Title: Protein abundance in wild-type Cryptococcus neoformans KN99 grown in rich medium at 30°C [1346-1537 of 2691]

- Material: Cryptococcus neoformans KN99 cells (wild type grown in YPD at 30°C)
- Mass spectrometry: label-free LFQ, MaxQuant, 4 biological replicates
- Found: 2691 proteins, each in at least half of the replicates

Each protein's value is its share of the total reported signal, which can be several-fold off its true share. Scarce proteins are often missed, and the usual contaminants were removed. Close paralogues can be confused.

1346. Mitochondrial protein (CNAG_04757)  63 ppm
1347. CN hydrolase domain-containing protein (CNAG_06067)  63 ppm
1348. Phosphomevalonate kinase (CNAG_06001)  63 ppm
1349. Nitrogen regulatory protein areA GATA-like domain-containing protein (CNAG_05768)  62 ppm
1350. Metal resistance protein ycf1 (CNAG_02977)  62 ppm
1351. DNA mismatch repair protein (CNAG_01916)  62 ppm
1352. Choline transporter (CNAG_02455)  62 ppm
1353. Uncharacterized protein (CNAG_04721)  62 ppm
1354. Ribosome biogenesis protein NSA2 homolog (CNAG_06127)  62 ppm
1355. Preprotein translocase subunit YidC (CNAG_07163)  62 ppm
1356. SH3 domain-containing protein (CNAG_06399)  62 ppm
1357. Branched-chain-amino-acid transaminase (CNAG_05664)  62 ppm
1358. Pre-mRNA-splicing factor ISY1 (CNAG_01271)  62 ppm
1359. Proteasome assembly chaperone 2 (CNAG_07541)  61 ppm
1360. Oligosaccharyltransferase complex subunit delta (Ribophorin II) (CNAG_02855)  61 ppm
1361. Grx4 family monothiol glutaredoxin (CNAG_02950)  61 ppm
1362. Vacuolar-sorting protein SNF7 (CNAG_01583)  61 ppm
1363. ATP-dependent Clp protease proteolytic subunit (CNAG_06410)  61 ppm
1364. Ribosome biogenesis regulatory protein (CNAG_06273)  61 ppm
1365. DNA damage-inducible protein 1 (CNAG_03039)  61 ppm
1366. D-xylose 1-dehydrogenase (NADP(+), D-xylono-1,5-lactone-forming) (CNAG_00012)  61 ppm
1367. Osomolarity two-component system, phosphorelay intermediate protein YPD1 (CNAG_06151)  60 ppm
1368. Histone deacetylase complex subunit (CNAG_04679)  60 ppm
1369. RNA polymerase II transcription factor (CNAG_04460)  60 ppm
1370. Translation initiation factor eIF2B subunit delta (CNAG_03448)  60 ppm
1371. Transmembrane 9 superfamily member (CNAG_02472)  60 ppm
1372. DNA replication licensing factor MCM7 (MCM7)  60 ppm
1373. 5-aminolevulinate synthase (CNAG_03939)  60 ppm
1374. Uncharacterized protein (CNAG_03951)  60 ppm
1375. Coiled-coil domain-containing protein 12 (CNAG_00761)  59 ppm
1376. CCR4-NOT transcription complex subunit 4, variant 1 (CNAG_03839)  59 ppm
1377. Ribosomal RNA-processing protein 8 (CNAG_01104)  59 ppm
1378. Cytoplasmic protein (CNAG_06059)  59 ppm
1379. Pentatricopeptide repeat protein (CNAG_05457)  59 ppm
1380. Dehydrogenase (CNAG_06759)  59 ppm
1381. D-arabinono-1,4-lactone oxidase (CNAG_06439)  59 ppm
1382. Methylenetetrahydrofolate reductase (CNAG_00760)  59 ppm
1383. Protein mago nashi (CNAG_00994)  59 ppm
1384. Cytoplasmic protein, variant (CNAG_04005)  59 ppm
1385. Small subunit ribosomal protein S17 (CNAG_02838)  59 ppm
1386. 4-aminobutyrate aminotransferase (CNAG_02366)  59 ppm
1387. RNA helicase (CNAG_06199)  59 ppm
1388. C3H1-type domain-containing protein (CNAG_01970)  59 ppm
1389. Dihydropteroate synthase (CNAG_02786)  59 ppm
1390. Multiple RNA-binding domain-containing protein 1 (CNAG_03001)  59 ppm
1391. C-8 sterol isomerase (CNAG_00854)  58 ppm
1392. Ribonuclease H (CNAG_08025)  58 ppm
1393. Prefoldin subunit 3 (CNAG_00987)  58 ppm
1394. Proline dehydrogenase (CNAG_02048)  58 ppm
1395. Splicing factor 3A subunit 2 (CNAG_01103)  58 ppm
1396. KRR1 small subunit processome component (CNAG_01437)  58 ppm
1397. ATP-dependent RNA helicase (CNAG_03081)  58 ppm
1398. Leukotriene A-4 hydrolase/aminopeptidase (CNAG_02076)  58 ppm
1399. Splicing factor 3A subunit 3 (CNAG_01549)  58 ppm
1400. Glucosidase II subunit alpha (CNAG_04033)  58 ppm
1401. Cytochrome c oxidase assembly protein subunit 17 (CNAG_05573)  57 ppm
1402. Prp8 binding protein (CNAG_03584)  57 ppm
1403. 5'-3' exoribonuclease 1 (CNAG_02175)  57 ppm
1404. Class E vacuolar protein-sorting machinery protein HSE1 (CNAG_05882)  57 ppm
1405. Dipeptidyl-peptidase V (CNAG_07771)  57 ppm
1406. Uncharacterized protein (CNAG_07310)  57 ppm
1407. ATP-dependent RNA helicase (CNAG_04729)  57 ppm
1408. Vacuolar protein sorting-associated protein 74 (CNAG_04806)  57 ppm
1409. Replication factor A3 (CNAG_03813)  57 ppm
1410. Mitochondrial K+-H+ exchange-related-domain-containing protein (CNAG_03512)  57 ppm
1411. Splicing factor 3B subunit 2 (CNAG_03267)  57 ppm
1412. Pre-mRNA-splicing factor CWC2 (CNAG_04132)  56 ppm
1413. tRNA (adenine(58)-N(1))-methyltransferase non-catalytic subunit TRM6 (CNAG_01676)  56 ppm
1414. Uncharacterized protein (CNAG_01789)  56 ppm
1415. Uncharacterized protein (CNAG_06386)  56 ppm
1416. Prefoldin beta subunit (CNAG_05483)  56 ppm
1417. HAD-like protein (CNAG_02798)  56 ppm
1418. ATP-dependent helicase (CNAG_01807)  56 ppm
1419. Small ribosomal subunit protein uS3m (CNAG_09003)  56 ppm
1420. Chromatin structure-remodeling complex subunit RSC9 (CNAG_06744)  56 ppm
1421. Solute carrier family 25 (Mitochondrial carnitine/acylcarnitine transporter), member 20/29 (CNAG_00499)  56 ppm
1422. Dolichyl-diphosphooligosaccharide--protein glycosyltransferase subunit STT3 (CNAG_04364)  56 ppm
1423. HECT-type E3 ubiquitin transferase (CNAG_01251)  56 ppm
1424. Carbamoyl phosphate synthase arginine-specific small chain (CNAG_00976)  56 ppm
1425. GTP-binding protein ryh1 (CNAG_06049)  55 ppm
1426. Xenobiotic reductase (CNAG_01112)  55 ppm
1427. Uncharacterized protein (CNAG_02400)  55 ppm
1428. Dihydrokaempferol 4-reductase (CNAG_02181)  55 ppm
1429. BRO domain-containing protein 1 (CNAG_03372)  55 ppm
1430. Transcription elongation regulator 1 (CNAG_00151)  55 ppm
1431. Uncharacterized protein (CNAG_01751)  55 ppm
1432. Replication factor A2 (CNAG_01316)  55 ppm
1433. Sorting nexin-3 (CNAG_07669)  55 ppm
1434. Chromatin assembly factor 1 subunit B (CNAG_00718)  55 ppm
1435. V-type H-transporting ATPase subunit D (CNAG_03025)  55 ppm
1436. Nuclear protein (CNAG_00413)  55 ppm
1437. Thioredoxin domain-containing protein (CNAG_05626)  55 ppm
1438. Nonhistone protein 6 (CNAG_02115)  55 ppm
1439. Uncharacterized protein (CNAG_05757)  55 ppm
1440. Translation initiation factor eIF2B subunit gamma (CNAG_04260)  55 ppm
1441. U3 small nucleolar RNA-associated protein 18 (CNAG_06798)  55 ppm
1442. Protein LTV1 (CNAG_03302)  55 ppm
1443. Peptide hydrolase (CNAG_00290)  55 ppm
1444. Uricase (CNAG_04307)  55 ppm
1445. Proteasome subunit beta (CNAG_05865)  54 ppm
1446. Uncharacterized protein (CNAG_00753)  54 ppm
1447. Threonine dehydratase (CNAG_07529)  54 ppm
1448. Heme oxygenase 2 (CNAG_05852)  54 ppm
1449. Protein phosphatase inhibitor 2 (CNAG_02501)  54 ppm
1450. Glutathione transferase (CNAG_00921)  54 ppm
1451. DNA-directed RNA polymerase I subunit RPA49 (CNAG_03634)  54 ppm
1452. Carboxypeptidase D (CNAG_01416)  54 ppm
1453. ADF-H domain-containing protein (CNAG_05246)  54 ppm
1454. gluconokinase (CNAG_03048)  54 ppm
1455. dynamin GTPase (CNAG_02895)  54 ppm
1456. Uncharacterized protein (CNAG_02080)  54 ppm
1457. RNA helicase (CNAG_00685)  54 ppm
1458. Small ribosomal subunit protein uS13m (CNAG_05110)  54 ppm
1459. Ribosome biogenesis protein RLP24 (CNAG_01812)  54 ppm
1460. ENTH domain-containing protein c (CNAG_05100)  54 ppm
1461. Cell wall chitin catabolism-related protein (CNAG_04321)  53 ppm
1462. Microtubule Associated protein (CNAG_03368)  53 ppm
1463. 4-nitrophenylphosphatase (CNAG_03957)  53 ppm
1464. 3,4-dihydroxy-2-butanone 4-phosphate synthase (CNAG_02506)  53 ppm
1465. Glycogen [starch] synthase (GSY1)  53 ppm
1466. hydroxyacid-oxoacid transhydrogenase (CNAG_07316)  53 ppm
1467. Serine/threonine-protein kinase RIO2 (CNAG_01687)  53 ppm
1468. Nucleoporin NDC1 (CNAG_01045)  53 ppm
1469. tRNA (guanine(37)-N1)-methyltransferase (TRM5)  53 ppm
1470. 26S proteasome complex subunit SEM1 (CNAG_06402)  53 ppm
1471. RNA-binding protein with serine-rich domain 1 (CNAG_02995)  53 ppm
1472. Ubiquitin carboxyl-terminal hydrolase (CNAG_05708)  53 ppm
1473. DUF2423 domain-containing protein (CNAG_04037)  53 ppm
1474. Kynurenine 3-monooxygenase (BNA4)  53 ppm
1475. pH-response regulator protein palA/RIM20 (CNAG_03582)  53 ppm
1476. Cell growth-regulating nucleolar protein (CNAG_03817)  53 ppm
1477. Septation protein imp2 (CNAG_06740)  53 ppm
1478. WW domain-containing protein (CNAG_07857)  53 ppm
1479. Uncharacterized protein (CNAG_00093)  52 ppm
1480. Proteasome activator subunit 4 (CNAG_05977)  52 ppm
1481. Endoplasmic reticulum transmembrane protein (CNAG_01307)  52 ppm
1482. C2 domain-containing protein, variant (CNAG_00522)  52 ppm
1483. Small ribosomal subunit protein bS18m (CNAG_04452)  52 ppm
1484. ATP phosphoribosyltransferase (CNAG_01021)  52 ppm
1485. IMS import disulfide relay-system CHCH-CHCH-like Cx9C domain-containing protein (CNAG_06344)  52 ppm
1486. isoleucine--tRNA ligase (CNAG_06441)  52 ppm
1487. J domain-containing protein (CNAG_02038)  52 ppm
1488. SUMO-conjugating enzyme UBC9 (CNAG_04328)  52 ppm
1489. Translation initiation factor eIF-1A (CNAG_05455)  51 ppm
1490. Solute carrier family 36 (Proton-coupled amino acid transporter) (CNAG_06828)  51 ppm
1491. Uncharacterized protein (CNAG_05538)  51 ppm
1492. Holocytochrome c-type synthase (CNAG_00022)  51 ppm
1493. Altered inheritance of mitochondria protein 41 (AIM41)  51 ppm
1494. Prefoldin subunit 2 (CNAG_00510)  51 ppm
1495. Uncharacterized protein (CNAG_05226)  51 ppm
1496. E3 ubiquitin-protein ligase PEP5 (CNAG_06376)  51 ppm
1497. Uncharacterized protein (CNAG_00337)  50 ppm
1498. tRNA (Guanine-N(7)-)-methyltransferase subunit TRM82 (CNAG_03342)  50 ppm
1499. Coupling of ubiquitin conjugation to ER degradation protein 1 (CNAG_05533)  50 ppm
1500. Ran-binding protein 3 (CNAG_07846)  50 ppm
1501. Protein CFT1 (CNAG_05895)  50 ppm
1502. DUF423-domain-containing protein (CNAG_01302)  49 ppm
1503. Calmodulin-like protein 1 (CML1)  49 ppm
1504. Citrate lyase subunit beta-like protein (CNAG_04713)  49 ppm
1505. Ribosomal RNA-processing protein 44 (CNAG_00940)  49 ppm
1506. Uncharacterized protein (CNAG_01491)  49 ppm
1507. Uncharacterized protein (CNAG_03647)  49 ppm
1508. Uncharacterized protein (CNAG_03002)  49 ppm
1509. cystathionine gamma-synthase (CNAG_01609)  49 ppm
1510. AP-2 complex subunit mu-1 (CNAG_07474)  49 ppm
1511. NADH dehydrogenase (Ubiquinone) 1 beta subcomplex 3 (CNAG_04290)  49 ppm
1512. DNA topoisomerase I (CNAG_04190)  49 ppm
1513. Uncharacterized protein (CNAG_00045)  49 ppm
1514. Dolichol-phosphate mannosyltransferase subunit 1 (CNAG_03753)  48 ppm
1515. Mitochondrial protein (CNAG_00453)  48 ppm
1516. Uncharacterized protein (CNAG_01919)  48 ppm
1517. Carboxymethylenebutenolidase (CNAG_00662)  48 ppm
1518. Mitochondrial Rho GTPase (CNAG_06620)  48 ppm
1519. Uncharacterized protein (CNAG_06404)  48 ppm
1520. UBX domain-containing protein (CNAG_02097)  48 ppm
1521. RRM Nup35-type domain-containing protein (CNAG_04957)  48 ppm
1522. Uncharacterized protein (CNAG_01113)  48 ppm
1523. Cytoplasmic protein (CNAG_02240)  48 ppm
1524. H/ACA ribonucleoprotein complex subunit NOP10 (CNAG_01049)  48 ppm
1525. Phospholipase B (PLB1)  48 ppm
1526. YMC020W-like alpha/beta hydrolase domain-containing protein (CNAG_07794)  48 ppm
1527. Sec7 domain-containing protein (CNAG_07514)  47 ppm
1528. mRNA export factor MEX67 (CNAG_04211)  47 ppm
1529. Zinc finger protein 830 (CNAG_05030)  47 ppm
1530. U3 small nucleolar RNA-associated protein 22 (CNAG_01146)  47 ppm
1531. Uncharacterized protein (CNAG_00465)  47 ppm
1532. Solute carrier family 25 (Mitochondrial carnitine/acylcarnitine transporter), member 20/29 (CNAG_03386)  47 ppm
1533. DNA-directed RNA polymerase I subunit RPA34 (CNAG_07567)  47 ppm
1534. Folylpolyglutamate synthase (CNAG_02870)  47 ppm
1535. Calcium binding protein 39 (CNAG_03305)  47 ppm
1536. Iron-sulfur cluster assembly protein (CNAG_04039)  47 ppm
1537. L-lactate dehydrogenase (CNAG_03663)  47 ppm